## Rattus norvegicus Sparc/osteonectin, cwcv and kazal like domains proteoglycan 1 (Spock1)

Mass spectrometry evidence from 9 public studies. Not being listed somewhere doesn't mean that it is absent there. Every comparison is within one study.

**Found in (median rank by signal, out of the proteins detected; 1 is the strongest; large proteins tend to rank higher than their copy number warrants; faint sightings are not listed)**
- neurointermediate lobe of pituitary: #1100 of 7400 (2 studies, 980 to 1200)
- INS-1E cells: #1400 of 10000 (1 study)
- spinal cord: #3700 of 6700 (2 studies, 2700 to 4700)
- cerebellar white matter: #3200 of 4900 (1 study)
- frontal cortex: #3900 of 6700 (1 study)
- hippocampus: #4800 of 8500 (2 studies, 4700 to 4900)

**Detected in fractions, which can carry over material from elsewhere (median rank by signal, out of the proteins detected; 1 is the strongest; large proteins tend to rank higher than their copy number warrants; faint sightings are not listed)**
- INS-1E cells, membranes: #640 of 9300 (1 study)
- INS-1E cells, nucleus: #2200 of 9300 (1 study)

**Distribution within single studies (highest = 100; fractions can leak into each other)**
- fractions of INS-1E cells: membranes 100, whole 37, nucleus 23, cytoplasm 5

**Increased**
- NHE6 knockout vs wild type — hippocampus of young (1.5-month-old) male rats — 1.6-fold (n=7)
- NHE6 knockout vs wild type — hippocampus of 8.5-month-old male rats — 1.4-fold (n=7)

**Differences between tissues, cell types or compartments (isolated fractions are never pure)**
- cytoplasm vs total lysate — Rattus norvegicus INS-1E cells — 9.9-fold lower (n=3)
- membrane fraction vs total lysate — Rattus norvegicus INS-1E cells — 2.1-fold higher (n=3)
- nucleus vs total lysate — Rattus norvegicus INS-1E cells — 1.7-fold lower (n=3)